**N-Acetylglucosamine phosphate**

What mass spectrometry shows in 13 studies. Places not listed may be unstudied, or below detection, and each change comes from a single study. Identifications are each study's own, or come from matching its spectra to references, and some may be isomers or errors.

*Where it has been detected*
- liver (Mus musculus)  2 studies
- cultured cells (Bacillus subtilis)  1 study
- U2OS cells (Homo sapiens)  1 study
- UOK262 cells (Homo sapiens)  1 study
- prostate tumor xenograft (Homo sapiens with Mus musculus)  1 study
- natural killer cells (Homo sapiens)  1 study
- cecal contents (Mus musculus)  1 study
- CD4+ T cells (Mus musculus)  1 study
- stress erythroid progenitors (Mus musculus)  1 study
- fetal brain (Mus musculus)  1 study
- fetal heart (Mus musculus)  1 study
- fetal liver (Mus musculus)  1 study
- placenta (Mus musculus)  1 study
- natural killer cells (Mus musculus)  1 study
- heart (Mus musculus)  1 study
- kidney (Mus musculus)  1 study
- lung (Mus musculus)  1 study
- skeletal muscle (Mus musculus)  1 study
- spleen (Mus musculus)  1 study
- cultured cells (Saccharomyces cerevisiae)  1 study
- cecal microbiota (microbial community)  1 study

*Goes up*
- 0.15 mM MnCl2 for 60 min vs untreated, yqgC sodA deletion — Bacillus subtilis CU1065 cells grown in LB — 1.8× (n=3)
- 3 days IL-2/IL-15 culture vs freshly isolated — primary NK cells isolated from mouse spleen — 3.2× (n=3)
- old vs young mice, both injected with PBS — spleen of male C57BL/6J mice — 1.5× (n=4)